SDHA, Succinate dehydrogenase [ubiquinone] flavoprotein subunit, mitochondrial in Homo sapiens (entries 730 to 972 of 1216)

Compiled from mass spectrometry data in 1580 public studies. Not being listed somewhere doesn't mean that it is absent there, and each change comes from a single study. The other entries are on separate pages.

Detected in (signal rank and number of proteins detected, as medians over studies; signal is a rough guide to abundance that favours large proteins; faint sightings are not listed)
  HK-2 cells (Homo sapiens with Severe acute respiratory syndrome coronavirus 2) [no. 1100 of 4300 (1 study)]
  oral squamous cell carcinoma tissue [no. 670 of 1700 (1 study)]
  podocytes [no. 840 of 2700 (2 studies, 680 to 1000)]
  meninges [no. 860 of 2800 (2 studies, 540 to 1200)]
  double-positive cells [no. 1200 of 5800 (1 study)]
  HFF cells infected with parasites (Toxoplasma gondii with Homo sapiens) [no. 1000 of 4000 (1 study)]
  HEK293T cells (Homo sapiens with Human immunodeficiency virus 2) [no. 470 of 810 (1 study)]
  LNCaP-abl cells [no. 710 of 1900 (1 study)]
  liver endothelial cells [no. 1500 of 8400 (1 study)]
  KM12 cells [no. 1200 of 5500 (2 studies, 480 to 2000)]
  neural progenitor cells [no. 1300 of 5700 (5 studies, 900 to 1500)]
  medulla oblongata [no. 900 of 2900 (1 study)]
  brain organoids (Homo sapiens with Oropouche virus) [no. 1200 of 5200 (1 study)]
  HFFF-TERT fibroblasts [no. 1400 of 6900 (2 studies, 1300 to 1400)]
  SUP-T1 cells [no. 870 of 2700 (2 studies, 670 to 1100)]
  H1688 cells [no. 790 of 2200 (1 study)]
  JHOC-5 cells [no. 1400 of 6900 (2 studies, 1200 to 1600)]
  LOUCY cells [no. 1000 of 3600 (1 study)]
  trigeminal ganglion [no. 810 of 2300 (1 study)]
  MelJuSo cells [no. 1200 of 5000 (2 studies, 700 to 1700)]
  AGS cells [no. 1200 of 5300 (3 studies, 830 to 1300)]
  cortical plate [no. 860 of 2600 (1 study)]
  LN-229 cells [no. 920 of 2900 (1 study)]
  SK-HEP-1 cells [no. 1000 of 3600 (1 study)]
  fibroblasts (Homo sapiens with Murine respirovirus) [no. 1500 of 7300 (1 study)]
  intrahepatic cholangiocarcinoma cell lines [no. 900 of 2700 (1 study)]
  EBC-1 cells [no. 1500 of 7100 (1 study)]
  fibroblasts (Homo sapiens with human cytomegalovirus) [no. 1400 of 6600 (1 study)]
  epithelium overlying fibroblastic foci [no. 890 of 2500 (1 study)]
  cardiac endothelial cells [no. 1600 of 8400 (1 study)]
  glomeruli [no. 710 of 1600 (3 studies, 340 to 1100)]
  endothelial colony forming cells [no. 1600 of 8300 (1 study)]
  HFFF-TERT fibroblasts (Homo sapiens with Vaccinia virus) [no. 1500 of 6900 (2 studies)]
  aortic smooth muscle cells [no. 1300 of 5300 (1 study)]
  diffuse intrinsic pontine glioma cells [no. 910 of 2600 (1 study)]
  MDA-MB-415 cells [no. 1100 of 4000 (1 study)]
  hCMEC/D3 cells [no. 1300 of 5500 (2 studies, 1100 to 1600)]
  triple-negative breast cancer cells [no. 860 of 2300 (1 study)]
  SK-MEL-239 cells [no. 1200 of 4700 (1 study)]
  bone marrow stromal cells [no. 960 of 2800 (2 studies, 810 to 1100)]
  H226 cells [no. 1000 of 3100 (1 study)]
  air-liquid interface bronchial epithelial cultures (Homo sapiens with Rhinovirus C) [no. 800 of 1900 (1 study)]
  coronary artery smooth muscle cells [no. 1100 of 3600 (2 studies, 850 to 1300)]
  sural nerve [no. 560 of 920 (1 study)]
  anus [no. 930 of 2600 (1 study)]
  decidua [no. 800 of 1900 (1 study)]
  vertebra bone marrow [no. 1400 of 5400 (1 study)]
  SCC61 cells [no. 1100 of 3300 (1 study)]
  sputum [no. 950 of 2600 (1 study)]
  blood neutrophils [no. 1100 of 3500 (10 studies, middle half 970 to 1200)]
  endometrium [no. 1200 of 4000 (1 study)]
  blood platelets [no. 950 of 2600 (4 studies, 740 to 1400)]
  SGBS preadipocytes [no. 960 of 2600 (1 study)]
  2102Ep cells [no. 1100 of 3200 (1 study)]
  dermal lymphatic endothelial cells [no. 1300 of 4600 (1 study)]
  carotid atherosclerotic plaque [no. 1000 of 3000 (2 studies, 730 to 1400)]
  WM-266-4 cells [no. 950 of 2500 (1 study)]
  lymphoma cell lines [no. 1800 of 9100 (1 study)]
  LN-18 cells [no. 910 of 2300 (1 study)]
  mammary gland [no. 600 of 950 (1 study)]
  SQ20B cells [no. 1100 of 3200 (1 study)]
  gastric tumor tissue immune cells [no. 780 of 1600 (1 study)]
  gingiva [no. 740 of 1400 (1 study)]
  infrarenal aorta [no. 940 of 2300 (1 study)]
  ocular surface [no. 780 of 1600 (1 study)]
  gastric tumor tissue [no. 760 of 1500 (1 study)]
  pancreatic tumor stroma [no. 860 of 1900 (1 study)]
  bone marrow reticulocytes [no. 830 of 1700 (1 study)]
  ReN-derived astrocytes [no. 960 of 2300 (1 study)]
  fibroblastic foci [no. 900 of 2000 (2 studies, 770 to 1000)]
  trophectoderm stem cells [no. 1100 of 3000 (1 study)]
  H1792 cells [no. 1100 of 2900 (1 study)]
  A375R cells [no. 1500 of 5600 (1 study)]
  iPSC-derived myoblasts [no. 1500 of 5700 (1 study)]
  glioblastoma tumor [no. 1200 of 3100 (1 study)]
  frontal lobe [no. 1100 of 3000 (1 study)]
  cultured adipocytes [no. 1600 of 6000 (1 study)]
  mature scar [no. 770 of 1400 (1 study)]
  myotubes [no. 1000 of 2500 (3 studies, 790 to 1300)]
  lung alveoli [no. 860 of 1700 (1 study)]
  HEK293T cells (Homo sapiens with Human immunodeficiency virus 1) [no. 630 of 890 (1 study)]
  ventricular zone [no. 1100 of 2600 (1 study)]
  MRC-5 cells [no. 1400 of 4700 (2 studies, 710 to 2200)]
  ECRF24 cells [no. 1200 of 3300 (1 study)]
  NLF cells [no. 1300 of 3600 (1 study)]
  NIH:OVCAR-3 cells [no. 1500 of 4900 (1 study)]
  iPSC-derived midbrain progenitor cells [no. 1700 of 6700 (1 study)]
  OCI cells [no. 1100 of 2900 (1 study)]
  MDA-MB-231-LM2 cells [no. 1600 of 5600 (1 study)]
  myoblasts (Homo sapiens with Zika virus) [no. 1200 of 3300 (1 study)]
  skull [no. 1400 of 4200 (2 studies, 940 to 1800)]
  A549-ACE2 cells (Homo sapiens with Severe acute respiratory syndrome-related coronavirus) [no. 1600 of 5700 (1 study)]
  neutrophils [no. 1200 of 3100 (4 studies, 890 to 1400)]
  cortical neurons [no. 1000 of 2200 (1 study)]
  placenta [no. 870 of 1600 (3 studies, 780 to 1400)]
  dermal microvascular endothelial cells [no. 1800 of 6700 (2 studies, 820 to 2700)]
  endometrial organoids [no. 710 of 1100 (1 study)]
  EA.hy926 cells [no. 1900 of 7900 (2 studies, 1800 to 2100)]
  iPSC-derived dopaminergic neurons [no. 2100 of 8800 (1 study)]
  myoblasts [no. 1100 of 2700 (2 studies, 1000 to 1300)]
  iPSC-derived cardiomyocyte differentiation culture [no. 1500 of 4400 (1 study)]
  cardiac fibroblasts [no. 1300 of 3200 (2 studies, 1000 to 1500)]
  gastric tumor stroma [no. 890 of 1500 (1 study)]
  lymph node [no. 1000 of 2000 (1 study)]
  LGG275 astrocytoma cells [no. 1700 of 5300 (1 study)]
  HCT-15 cells [no. 1800 of 5900 (2 studies, 1400 to 2200)]
  seminal vesicle [no. 1000 of 1800 (1 study)]
  pancreatic stroma [no. 1100 of 2000 (1 study)]
  blood outgrowth endothelial cells [no. 2200 of 8300 (1 study)]
  SU-DIPGXIII cells [no. 1200 of 2600 (1 study)]
  ChiPS4 cells [no. 1500 of 3900 (1 study)]
  OMM2.5 cells [no. 1400 of 3400 (1 study)]
  pancreatic β-like cell spheroids [no. 1200 of 2400 (1 study)]
  TIG-3 cells [no. 2000 of 6700 (1 study)]
  ES-2 cells [no. 1700 of 4800 (1 study)]
  melanoma tumor [no. 1300 of 2700 (1 study)]
  IMR-32 cells [no. 1400 of 3200 (1 study)]
  LM2 cells [no. 2200 of 7400 (1 study)]
  PANC-1 and stellate cell co-culture [no. 1200 of 2000 (1 study)]
  CHP-212 cells [no. 1200 of 1900 (1 study)]
  teratoma [no. 1700 of 3400 (1 study)]
  epidermis of skin equivalent [no. 1800 of 3700 (1 study)]
  telencephalic organoids [no. 2200 of 5900 (1 study)]
  hESC-derived organoids [no. 2500 of 7200 (1 study)]
  K029A cells [no. 2400 of 6600 (1 study)]
  RD cells (Homo sapiens with Enterovirus A71) [no. 1500 of 2600 (1 study)]
  urine [no. 1500 of 2300 (1 study)]
  blood [no. 2200 of 3400 (1 study)]
  spleen [no. 2200 of 3200 (1 study)]
  KCNR cells [no. 3900 of 8700 (1 study)]
  MAST109 cells [no. 4800 of 8700 (1 study)]
  Mast97 cells [no. 4900 of 8700 (1 study)]

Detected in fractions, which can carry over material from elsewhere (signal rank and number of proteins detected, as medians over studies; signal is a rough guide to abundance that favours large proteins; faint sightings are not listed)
  HCT116 cells, mitochondria [no. 28 of 1900 (2 studies, 21 to 34)]
  MCF-12F cells, mitochondria [no. 31 of 2100 (1 study)]
  glomerulus, cellular fraction [no. 34 of 2300 (1 study)]
  SH-SY5Y cells, mitochondria [no. 39 of 3000 (1 study)]
  U2OS cells, mitochondria [no. 34 of 2100 (1 study)]
  kidney tubulointerstitium, cellular fraction [no. 37 of 2000 (1 study)]
  MDA-MB-231 cells, mitochondria [no. 39 of 2100 (1 study)]
  K562 cells, mitochondria [no. 50 of 3100 (1 study)]
  HEK293 cells, mitochondria [no. 49 of 2900 (7 studies, 19 to 210)]
  skeletal muscle, mitochondria-enriched fraction [no. 38 of 1100 (1 study)]
  HEK293T cells, mitochondria [no. 71 of 2800 (3 studies, 71 to 120)]
  fibroblasts, mitochondria [no. 75 of 2300 (1 study)]
  angular gyrus, sarkosyl-insoluble fraction [no. 140 of 7500 (1 study)]
  NCI-H358 tumoroids, extracellular matrix extract [no. 82 of 2500 (1 study)]
  T47D cells, mitochondria [no. 75 of 2100 (1 study)]
  umbilical vein endothelial cells, mitochondria [no. 91 of 2900 (1 study)]
  retinal pigment epithelium, mitochondria-enriched fraction [no. 120 of 4100 (1 study)]
  U2OS cells, mitochondria-enriched membranes [no. 120 of 3900 (1 study)]
  angular gyrus, Sarkosyl-soluble fraction [no. 120 of 4000 (1 study)]
  MOLM-13 cells, mitochondria [no. 94 of 2100 (1 study)]
  substantia nigra, synaptosomes [no. 69 of 1100 (1 study)]
  K562 cells, mitochondria insoluble fraction [no. 120 of 2700 (1 study)]
  MDA-MB-231 cells, membranes [no. 150 of 4300 (1 study)]
  liver, low-speed pellet [no. 150 of 3600 (1 study)]
  U2OS cells, mitochondrial membranes [no. 150 of 3600 (1 study)]
  cerebral cortex, synaptoneurosomes [no. 190 of 5400 (1 study)]
  SK-N-AS cells, plasma membrane [no. 170 of 4400 (1 study)]
  HAP1 cells, mitochondria [no. 140 of 2700 (1 study)]
  liver, microsomes [no. 170 of 3800 (1 study)]
  SK-BR-3 cells, membranes [no. 140 of 2500 (1 study)]
  induced pluripotent stem cells, mitochondria-enriched membranes [no. 160 of 3300 (1 study)]
  retina, RIPA buffer extract [no. 210 of 4600 (1 study)]
  fibroblasts, mitochondria-enriched membranes [no. 180 of 3100 (1 study)]
  glioblastoma cells, mitochondria-associated membranes [no. 290 of 7500 (1 study)]
  retina, lysis buffer extract [no. 220 of 4400 (1 study)]
  HepG2 cells, mitochondria [no. 140 of 1700 (1 study)]
  LAPC-4 cells, extracellular vesicles [no. 270 of 5600 (1 study)]
  adipocytes, mitochondria [no. 160 of 2000 (1 study)]
  Caco-2 cells, membranes [no. 200 of 2600 (1 study)]
  K562 cells, mitochondria soluble fraction [no. 180 of 2200 (1 study)]
  HEK293T cells, mitoribosomes [no. 94 of 580 (1 study)]
  PC-3 cells, membranes [no. 270 of 4600 (1 study)]
  liver, RIPA-soluble fraction [no. 200 of 2200 (1 study)]
  HCT116 cells, nucleus [no. 280 of 4100 (2 studies, 170 to 380)]
  Huh7 cells, cytoplasm [no. 340 of 5700 (1 study)]
  HEK293F cells, microsomes [no. 270 of 3500 (1 study)]
  DOK cells, migrasomes [no. 220 of 2300 (1 study)]
  HEK293 cells, soluble fraction [no. 300 of 4300 (1 study)]
  subventricular zone, extracellular matrix [no. 120 of 700 (1 study)]
  PC-3 cells, extracellular vesicles [no. 280 of 3600 (1 study)]
  SK-N-BE(2)-C cells, plasma membrane [no. 330 of 4900 (1 study)]
  iPSC-derived cortical neurons, insoluble fraction [no. 270 of 3200 (1 study)]
  K562 cells, NP-40-soluble fraction [no. 360 of 5400 (1 study)]
  kidney organoids, cellular fraction [no. 310 of 4100 (1 study)]
  MCF7 cells, membrane and organelle fraction [no. 210 of 1800 (1 study)]
  neuroblastoma xenograft, plasma membrane [no. 320 of 4300 (1 study)]
  hippocampus, lysis buffer extract [no. 320 of 4300 (1 study)]
  skin, amyloid fibril extract [no. 230 of 1900 (1 study)]
  liver, mitochondria [no. 120 of 520 (1 study)]
  gastric mucus, mucus [no. 170 of 970 (1 study)]
  umbilical vein endothelial cells, mitochondria (Homo sapiens with Acinetobacter baumannii) [no. 280 of 2600 (1 study)]
  HEK293T cells, gel filtration complex fractions [no. 220 of 1500 (1 study)]
  hippocampus, RIPA buffer extract [no. 370 of 4200 (1 study)]
  CD138+ myeloma plasma cells, cell surface [no. 130 of 510 (1 study)]
  blood plasma, depleted of abundant proteins [no. 330 of 3100 (2 studies, 150 to 520)]
  HEK293F cells, cytoplasm [no. 450 of 5700 (1 study)]
  myeloma plasma cells, cell surface [no. 270 of 2000 (1 study)]
  HEK293 cells, exported nanoparticle-condensate complexes [no. 310 of 2500 (1 study)]
  NCI-H358 cells in decellularized lung scaffold, extracellular matrix extract (Homo sapiens with Rattus norvegicus) [no. 350 of 3000 (1 study)]
  Kelly cells, plasma membrane [no. 380 of 3400 (1 study)]
  cerebral cortex, microvessels [no. 510 of 6100 (1 study)]
  brain white matter, myelin [no. 460 of 4600 (1 study)]
  BV-173 cells, cell surface [no. 340 of 2500 (1 study)]
  kidney organoids, extracellular matrix [no. 400 of 3500 (1 study)]
  iPSC-derived cardiac fibroblast matrix, decellularized extracellular matrix [no. 520 of 5700 (1 study)]
  NCCIT cells, membranes [no. 410 of 3400 (1 study)]
  engineered vascular tissue, ECM-enriched extract (guanidine) [no. 630 of 7800 (1 study)]
  IMR-5 cells, plasma membrane [no. 490 of 4500 (1 study)]
  HCT116 cells, cytoplasm [no. 390 of 2700 (1 study)]
  K562 cells, lysosomes [no. 460 of 3700 (1 study)]
  NLF cells, plasma membrane [no. 490 of 4300 (1 study)]
  metastatic melanoma tissue, extracellular vesicles [no. 600 of 6000 (1 study)]
  pancreatic cancer cell lines, nucleus [no. 410 of 2800 (1 study)]
  L363 cells, cell surface [no. 430 of 3000 (1 study)]
  brain, sarkosyl-insoluble fraction [no. 400 of 2500 (1 study)]
  pancreatic cancer cell lines, cell surface [no. 480 of 3600 (1 study)]
  MIA PaCa-2 cells, soluble fraction [no. 360 of 2000 (1 study)]
  fibroblasts, organelles [no. 660 of 6700 (1 study)]
  BEAS-2B cells, cytoplasm [no. 500 of 3800 (1 study)]
  spinal cord, synaptoneurosomes [no. 630 of 5500 (1 study)]
  16HBE14o- cells, microvesicles [no. 540 of 3800 (1 study)]
  engineered vascular tissue, soluble extract [no. 800 of 8100 (1 study)]
  appendix, lysosome-enriched fraction [no. 410 of 2100 (1 study)]
  SH-SY5Y cells, cell surface [no. 430 of 2300 (1 study)]
  virions (Human betaherpesvirus 5 with Homo sapiens) [no. 470 of 2800 (1 study)]
  HEK293 cells, nucleoplasm [no. 550 of 3700 (2 studies, 220 to 870)]
  white matter, extracellular vesicles [no. 540 of 3500 (1 study)]
  fibroblasts, organelles (Homo sapiens with Murine respirovirus) [no. 760 of 6700 (1 study)]
  frontal cortex, aggregate-depleted supernatant [no. 370 of 1500 (1 study)]
  NGP cells, plasma membrane [no. 690 of 5500 (1 study)]
  AMO-1 cells, cell surface [no. 520 of 3000 (2 studies, 500 to 540)]
  Jurkat cells, nucleus [no. 420 of 1900 (1 study)]
  kidney tubulointerstitium, extracellular matrix-enriched fraction [no. 390 of 1500 (1 study)]
  RPMI 8226 cells, cell surface [no. 530 of 2900 (2 studies, 370 to 690)]
  brain, extracellular matrix [no. 340 of 1200 (1 study)]
  MIA PaCa-2 cells, membranes [no. 500 of 2300 (1 study)]
  HCT116 cells, membranes [no. 580 of 3100 (2 studies, 550 to 610)]
  EBV B lymphoblastoid cells, cell surface [no. 550 of 2700 (1 study)]
  cerebral cortex, sarkosyl-insoluble fraction [no. 450 of 1800 (1 study)]
  plasma cells, cell surface [no. 620 of 3500 (1 study)]
  HS-5 cells, culture medium [no. 460 of 1900 (1 study)]